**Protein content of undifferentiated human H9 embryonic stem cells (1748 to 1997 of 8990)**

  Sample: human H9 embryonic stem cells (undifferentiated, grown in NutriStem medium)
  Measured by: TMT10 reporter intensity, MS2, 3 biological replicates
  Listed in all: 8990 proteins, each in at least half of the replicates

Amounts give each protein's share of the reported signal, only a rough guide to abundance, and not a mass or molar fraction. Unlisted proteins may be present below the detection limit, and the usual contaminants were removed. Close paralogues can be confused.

gene	protein id	protein name	share (%)
TKFC	Q3LXA3	Triokinase/FMN cyclase	0.016
ZNF217	O75362	Zinc finger protein 217	0.016
SEH1L	Q96EE3	Nucleoporin SEH1	0.016
HSPA2	P54652	Heat shock-related 70 kDa protein 2	0.016
ARHGEF7	Q14155	Rho guanine nucleotide exchange factor 7	0.016
TRIOBP	Q9H2D6	TRIO and F-actin-binding protein	0.016
ITGA2	P17301	Integrin alpha-2	0.016
SLC25A1	P53007	Tricarboxylate transport protein, mitochondrial	0.016
EGFR	P00533	Epidermal growth factor receptor	0.016
EIF1AX	P47813	Eukaryotic translation initiation factor 1A, X-chromosomal	0.016
MPRIP	Q6WCQ1	Myosin phosphatase Rho-interacting protein	0.016
BTAF1	O14981	TATA-binding protein-associated factor 172	0.016
SRP9	P49458	Signal recognition particle 9 kDa protein	0.016
RCOR1	Q9UKL0	REST corepressor 1	0.016
TUT4	Q5TAX3	Terminal uridylyltransferase 4	0.016
CAB39	Q9Y376	Calcium-binding protein 39	0.016
CDCA2	Q69YH5	Cell division cycle-associated protein 2	0.016
NCOA5	Q9HCD5	Nuclear receptor coactivator 5	0.016
INTS7	Q9NVH2	Integrator complex subunit 7	0.016
PNP	P00491	Purine nucleoside phosphorylase	0.016
TASOR	Q9UK61	Protein TASOR	0.016
SAR1A	Q9NR31	Small COPII coat GTPase SAR1A	0.016
GPX1	P07203	Glutathione peroxidase 1	0.016
PNISR	Q8TF01	Arginine/serine-rich protein PNISR	0.016
DHX37	Q8IY37	Probable ATP-dependent RNA helicase DHX37	0.016
PIR	O00625	Pirin	0.016
RPS20	P60866	Small ribosomal subunit protein uS10	0.016
GPHN	Q9NQX3	Gephyrin	0.016
MOGS	Q13724	Mannosyl-oligosaccharide glucosidase	0.016
ELMO2	Q96JJ3	Engulfment and cell motility protein 2	0.016
SF3A2	Q15428	Splicing factor 3A subunit 2	0.016
MED1	Q15648	Mediator of RNA polymerase II transcription subunit 1	0.016
IDI1	Q13907	Isopentenyl-diphosphate Delta-isomerase 1	0.016
AAMP	Q13685	Angio-associated migratory cell protein	0.016
NOB1	Q9ULX3	RNA-binding protein NOB1	0.016
CCNA2	P20248	Cyclin-A2	0.015
SLC2A3/SLC2A14	P11169	Solute carrier family 2, facilitated glucose transporter member 3	0.015
PCF11	O94913	Pre-mRNA cleavage complex 2 protein Pcf11	0.015
ILVBL	A1L0T0	2-hydroxyacyl-CoA lyase 2	0.015
USP47	Q96K76	Ubiquitin carboxyl-terminal hydrolase 47	0.015
GPS1	Q13098	COP9 signalosome complex subunit 1	0.015
ZNF318	Q5VUA4	Zinc finger protein 318	0.015
ELOA	Q14241	Elongin-A	0.015
CAPN2	P17655	Calpain-2 catalytic subunit	0.015
MRPS26	Q9BYN8	Small ribosomal subunit protein mS26	0.015
PLD3	Q8IV08	5'-3' exonuclease PLD3	0.015
CASK	O14936	Peripheral plasma membrane protein CASK	0.015
GNAS	P63092	Guanine nucleotide-binding protein G(s) subunit alpha isoforms short	0.015
ROR1	Q01973	Inactive tyrosine-protein kinase transmembrane receptor ROR1	0.015
PRKAR1A	P10644	cAMP-dependent protein kinase type I-alpha regulatory subunit	0.015
MRPL1	Q9BYD6	Large ribosomal subunit protein uL1m	0.015
AIMP2	Q13155	Aminoacyl tRNA synthase complex-interacting multifunctional protein 2	0.015
TARDBP	Q13148	TAR DNA-binding protein 43	0.015
SBNO1	A3KN83	Protein strawberry notch homolog 1	0.015
MSI1	O43347	RNA-binding protein Musashi homolog 1	0.015
PDLIM7	Q9NR12	PDZ and LIM domain protein 7	0.015
ATP5PD	O75947	ATP synthase peripheral stalk subunit d, mitochondrial	0.015
FAM120A	Q9NZB2	Constitutive coactivator of PPAR-gamma-like protein 1	0.015
SNRPB	P14678	Small nuclear ribonucleoprotein-associated proteins B and B'	0.015
GFUS	Q13630	GDP-L-fucose synthase	0.015
STXBP1	P61764	Syntaxin-binding protein 1	0.015
CDC123	O75794	Translation initiation factor eIF2 assembly protein	0.015
WNK3	Q9BYP7	Serine/threonine-protein kinase WNK3	0.015
RPS14	P62263	Small ribosomal subunit protein uS11	0.015
DCAF1	Q9Y4B6	DDB1- and CUL4-associated factor 1	0.015
SARS2	Q9NP81	Serine--tRNA ligase, mitochondrial	0.015
ZNF326	Q5BKZ1	DBIRD complex subunit ZNF326	0.015
RAD21	O60216	Double-strand-break repair protein rad21 homolog	0.015
SGPL1	O95470	Sphingosine-1-phosphate lyase 1	0.015
IMPA1	P29218	Inositol monophosphatase 1	0.015
UBQLN1	Q9UMX0	Ubiquilin-1	0.015
MRPL37	Q9BZE1	Large ribosomal subunit protein mL37	0.015
DERA	Q9Y315	Deoxyribose-phosphate aldolase	0.015
RFC3	P40938	Replication factor C subunit 3	0.015
HAUS6	Q7Z4H7	HAUS augmin-like complex subunit 6	0.015
DIAPH2	O60879	Protein diaphanous homolog 2	0.015
VSNL1	P62760	Visinin-like protein 1	0.015
TTC27	Q6P3X3	Tetratricopeptide repeat protein 27	0.015
VPS33B	Q9H267	Vacuolar protein sorting-associated protein 33B	0.015
CORO7-PAM16	A0A0A6YYL4	Coronin	0.015
TUBB3	Q13509	Tubulin beta-3 chain	0.015
CSNK2B	P67870	Casein kinase II subunit beta	0.015
WDR43	Q15061	WD repeat-containing protein 43	0.015
EXOC6B	Q9Y2D4	Exocyst complex component 6B	0.015
CLIP2	Q9UDT6	CAP-Gly domain-containing linker protein 2	0.015
MRPL2	Q5T653	Large ribosomal subunit protein uL2m	0.015
PPP1CA	P62136	Serine/threonine-protein phosphatase PP1-alpha catalytic subunit	0.015
PHLDB1	Q86UU1	Pleckstrin homology-like domain family B member 1	0.015
PIK3R4	Q99570	Phosphoinositide 3-kinase regulatory subunit 4	0.015
ADAM10	O14672	Disintegrin and metalloproteinase domain-containing protein 10	0.015
DYNC1LI2	O43237	Cytoplasmic dynein 1 light intermediate chain 2	0.015
SMC6	Q96SB8	Structural maintenance of chromosomes protein 6	0.015
YTHDC1	J3QR07	YTH domain-containing family protein	0.015
AGK	Q53H12	Acylglycerol kinase, mitochondrial	0.015
STRN	O43815	Striatin	0.015
ARMC6	Q6NXE6	Armadillo repeat-containing protein 6	0.015
GNPDA1	P46926	Glucosamine-6-phosphate deaminase 1	0.015
SNRPA1	P09661	U2 small nuclear ribonucleoprotein A'	0.015
EPHX1	P07099	Epoxide hydrolase 1	0.015
MAP2K4	P45985	Dual specificity mitogen-activated protein kinase kinase 4	0.015
SRM	P19623	Spermidine synthase	0.015
ZNF622	Q969S3	Cytoplasmic 60S subunit biogenesis factor ZNF622	0.015
RANBP3	B7Z7F3	Ran-binding protein 3	0.015
UFD1	Q92890	Ubiquitin recognition factor in ER-associated degradation protein 1	0.015
HACL1	Q9UJ83	2-hydroxyacyl-CoA lyase 1	0.015
RPF2	Q9H7B2	Ribosome production factor 2 homolog	0.015
NUF2	Q9BZD4	Kinetochore protein Nuf2	0.015
SMAD4	Q13485	Mothers against decapentaplegic homolog 4	0.015
TRMT5	Q32P41	tRNA (guanine(37)-N(1))-methyltransferase	0.015
CDH1	P12830	Cadherin-1	0.015
AP1M1	Q9BXS5	AP-1 complex subunit mu-1	0.015
PBXIP1	Q96AQ6	Pre-B-cell leukemia transcription factor-interacting protein 1	0.015
RAB34	Q9BZG1	Ras-related protein Rab-34	0.015
RBBP5	Q15291	Retinoblastoma-binding protein 5	0.015
BAG2	O95816	BAG family molecular chaperone regulator 2	0.015
NID2	Q14112	Nidogen-2	0.015
PABPN1	Q86U42	Polyadenylate-binding protein 2	0.015
DPYSL4	O14531	Dihydropyrimidinase-related protein 4	0.015
ANXA11	P50995	Annexin A11	0.015
TBRG4	Q969Z0	FAST kinase domain-containing protein 4	0.015
MPHOSPH10	O00566	U3 small nucleolar ribonucleoprotein protein MPP10	0.015
EIF3J	O75822	Eukaryotic translation initiation factor 3 subunit J	0.015
MGME1	Q9BQP7	Mitochondrial genome maintenance exonuclease 1	0.015
RNF214	Q8ND24	RING finger protein 214	0.015
NDUFB10	O96000	NADH dehydrogenase [ubiquinone] 1 beta subcomplex subunit 10	0.015
CKMT1A	P12532	Creatine kinase U-type, mitochondrial	0.015
MRPL15	Q9P015	Large ribosomal subunit protein uL15m	0.015
MARK2	Q7KZI7	Serine/threonine-protein kinase MARK2	0.015
DHX8	Q14562	ATP-dependent RNA helicase DHX8	0.015
TMEM214	Q6NUQ4	Transmembrane protein 214	0.015
EP400	Q96L91	E1A-binding protein p400	0.015
DBI	P07108	Acyl-CoA-binding protein	0.015
F11R	Q9Y624	Junctional adhesion molecule A	0.015
MMS19	Q96T76	MMS19 nucleotide excision repair protein homolog	0.015
ARHGAP12	Q1RLN5	Rho GTPase-activating protein 12	0.015
SETD2	Q9BYW2	Histone-lysine N-methyltransferase SETD2	0.015
TCF20	Q9UGU0	Transcription factor 20	0.015
PDCL3	Q9H2J4	Phosducin-like protein 3	0.015
CDK9	P50750	Cyclin-dependent kinase 9	0.015
PWP1	Q13610	Periodic tryptophan protein 1 homolog	0.015
ZMPSTE24	O75844	CAAX prenyl protease 1 homolog	0.015
HADH	Q16836	Hydroxyacyl-coenzyme A dehydrogenase, mitochondrial	0.015
ZC3H7B	Q9UGR2	Zinc finger CCCH domain-containing protein 7B	0.015
PPME1	Q9Y570	Protein phosphatase methylesterase 1	0.015
NANS	Q9NR45	N-acetylneuraminate-9-phosphate synthase	0.015
TMOD3	Q9NYL9	Tropomodulin-3	0.015
STUB1	Q9UNE7	E3 ubiquitin-protein ligase CHIP	0.015
SCP2	P22307	Sterol carrier protein 2	0.015
SHMT1	P34896	Serine hydroxymethyltransferase, cytosolic	0.015
ZC3H7A	Q8IWR0	Zinc finger CCCH domain-containing protein 7A	0.015
LTBP1	Q14766	Latent-transforming growth factor beta-binding protein 1	0.015
NELFB	Q8WX92	Negative elongation factor B	0.015
TMX1	Q9H3N1	Thioredoxin-related transmembrane protein 1	0.015
LARP4	Q71RC2	La-related protein 4	0.015
PTCD3	Q96EY7	Small ribosomal subunit protein mS39	0.015
CHD2	O14647	Chromodomain-helicase-DNA-binding protein 2	0.015
UTP25	Q68CQ4	U3 small nucleolar RNA-associated protein 25 homolog	0.015
NDC1	Q9BTX1	Nucleoporin NDC1	0.015
CDC40	O60508	Pre-mRNA-processing factor 17	0.015
REPS1	Q96D71	RalBP1-associated Eps domain-containing protein 1	0.015
PTGR1	Q14914	Prostaglandin reductase 1	0.015
VAT1L	Q9HCJ6	Synaptic vesicle membrane protein VAT-1 homolog-like	0.014
POLR1E	Q9GZS1	DNA-directed RNA polymerase I subunit RPA49	0.014
CYC1	P08574	Cytochrome c1, heme protein, mitochondrial	0.014
PSMB3	P49720	Proteasome subunit beta type-3	0.014
UBE4A	Q14139	Ubiquitin conjugation factor E4 A	0.014
ATP6V1C1	P21283	V-type proton ATPase subunit C 1	0.014
HMGN5	P82970	High mobility group nucleosome-binding domain-containing protein 5	0.014
NAPA	P54920	Alpha-soluble NSF attachment protein	0.014
TMTC3	Q6ZXV5	Protein O-mannosyl-transferase TMTC3	0.014
CCDC86	Q9H6F5	Coiled-coil domain-containing protein 86	0.014
NVL	O15381	Nuclear valosin-containing protein-like	0.014
RABGAP1	Q9Y3P9	Rab GTPase-activating protein 1	0.014
ELOC	Q15369	Elongin-C	0.014
LPCAT1	Q8NF37	Lysophosphatidylcholine acyltransferase 1	0.014
LUC7L	Q9NQ29	Putative RNA-binding protein Luc7-like 1	0.014
KAT7	O95251	Histone acetyltransferase KAT7	0.014
EXOC1	Q9NV70	Exocyst complex component 1	0.014
NUCB2	P80303	Nucleobindin-2	0.014
ARMC9	Q7Z3E5	LisH domain-containing protein ARMC9	0.014
UPF3B	Q9BZI7	Regulator of nonsense transcripts 3B	0.014
MAGED1	Q9Y5V3	Melanoma-associated antigen D1	0.014
NUP35	Q8NFH5	Nucleoporin NUP35	0.014
MPST	P25325	3-mercaptopyruvate sulfurtransferase	0.014
DFFA	O00273	DNA fragmentation factor subunit alpha	0.014
TXNDC12	O95881	Thioredoxin domain-containing protein 12	0.014
WDR46	O15213	WD repeat-containing protein 46	0.014
VWA8	A3KMH1	von Willebrand factor A domain-containing protein 8	0.014
FHOD1	Q9Y613	FH1/FH2 domain-containing protein 1	0.014
PDK3	Q15120	[Pyruvate dehydrogenase (acetyl-transferring)] kinase isozyme 3, mitochondrial	0.014
RRP15	Q9Y3B9	RRP15-like protein	0.014
VCPIP1	Q96JH7	Deubiquitinating protein VCPIP1	0.014
ZRANB2	O95218	Zinc finger Ran-binding domain-containing protein 2	0.014
ARID3A	Q99856	AT-rich interactive domain-containing protein 3A	0.014
TM9SF3	Q9HD45	Transmembrane 9 superfamily member 3	0.014
GATAD2B	Q8WXI9	Transcriptional repressor p66-beta	0.014
KDM3A	Q9Y4C1	Lysine-specific demethylase 3A	0.014
GPATCH4	Q5T3I0	G patch domain-containing protein 4	0.014
PSMD10	O75832	26S proteasome non-ATPase regulatory subunit 10	0.014
MRPL44	Q9H9J2	Large ribosomal subunit protein mL44	0.014
SHROOM2	Q13796	Protein Shroom2	0.014
AACS	Q86V21	Acetoacetyl-CoA synthetase	0.014
PSMD5	Q16401	26S proteasome non-ATPase regulatory subunit 5	0.014
ACBD3	Q9H3P7	Golgi resident protein GCP60	0.014
OXSR1	O95747	Serine/threonine-protein kinase OSR1	0.014
RNF2	Q99496	E3 ubiquitin-protein ligase RING2	0.014
AP1G1	O43747	AP-1 complex subunit gamma-1	0.014
EXOC5	O00471	Exocyst complex component 5	0.014
COX6C	P09669	Cytochrome c oxidase subunit 6C	0.014
BOP1	Q14137	Ribosome biogenesis protein BOP1	0.014
JPT1	Q9UK76	Jupiter microtubule associated homolog 1	0.014
RCC1	P18754	Regulator of chromosome condensation	0.014
ZC3H13	Q5T200	Zinc finger CCCH domain-containing protein 13	0.014
USP19	E7ESU0	Ubiquitin carboxyl-terminal hydrolase	0.014
BAIAP2	Q9UQB8	BAR/IMD domain-containing adapter protein 2	0.014
LSM14B	Q9BX40	Protein LSM14 homolog B	0.014
PKN1	Q16512	Serine/threonine-protein kinase N1	0.014
NF1	P21359	Neurofibromin	0.014
PARG	Q86W56	Poly(ADP-ribose) glycohydrolase	0.014
CEP131	Q9UPN4	Centrosomal protein of 131 kDa	0.014
IRGQ	Q8WZA9	Immunity-related GTPase family Q protein	0.014
MTHFD2	P13995	Bifunctional methylenetetrahydrofolate dehydrogenase/cyclohydrolase, mitochondrial	0.014
PUS1	Q9Y606	Pseudouridylate synthase 1 homolog	0.014
QRICH1	Q2TAL8	Transcriptional regulator QRICH1	0.014
DNAJC10	Q8IXB1	DnaJ homolog subfamily C member 10	0.014
SSBP1	Q04837	Single-stranded DNA-binding protein, mitochondrial	0.014
MAP2K6	P52564	Dual specificity mitogen-activated protein kinase kinase 6	0.014
TNPO3	Q9Y5L0	Transportin-3	0.014
UBA3	Q8TBC4	NEDD8-activating enzyme E1 catalytic subunit	0.014
RAB18	Q9NP72	Ras-related protein Rab-18	0.014
A1BG	P04217	Alpha-1B-glycoprotein	0.014
PLOD1	Q02809	Procollagen-lysine,2-oxoglutarate 5-dioxygenase 1	0.014
CAPG	P40121	Macrophage-capping protein	0.014
FAF1	Q9UNN5	FAS-associated factor 1	0.014
EXOC3	O60645	Exocyst complex component 3	0.014
TRAPPC8	Q9Y2L5	Trafficking protein particle complex subunit 8	0.014
COTL1	Q14019	Coactosin-like protein	0.014
BPNT1	O95861	3'(2'),5'-bisphosphate nucleotidase 1	0.014
NEDD4L	Q96PU5	E3 ubiquitin-protein ligase NEDD4-like	0.014
TTC1	Q99614	Tetratricopeptide repeat protein 1	0.014
MESD	Q14696	LRP chaperone MESD	0.014
MYL6	P60660	Myosin light polypeptide 6	0.014
PCMT1	P22061	Protein-L-isoaspartate(D-aspartate) O-methyltransferase	0.014
ARPC3	O15145	Actin-related protein 2/3 complex subunit 3	0.014
UBFD1	O14562	Ubiquitin domain-containing protein UBFD1	0.014
CDV3	Q9UKY7	Protein CDV3 homolog	0.014
FOCAD	Q5VW36	Focadhesin	0.014
HSDL2	Q6YN16	Hydroxysteroid dehydrogenase-like protein 2	0.014
MAP3K4	Q9Y6R4	Mitogen-activated protein kinase kinase kinase 4	0.014
MAP2K1	Q02750	Dual specificity mitogen-activated protein kinase kinase 1	0.014